**Glycine max SAD1 (Acyl-[acyl-carrier-protein] desaturase)**

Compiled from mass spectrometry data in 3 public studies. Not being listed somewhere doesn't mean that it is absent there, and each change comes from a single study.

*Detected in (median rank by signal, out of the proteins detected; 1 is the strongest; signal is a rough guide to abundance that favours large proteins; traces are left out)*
alternative protein food [no. 530 of 4300 (1 study)]
seed [no. 660 of 3500 (1 study)]
leaf [no. 1100 of 7200 (1 study)]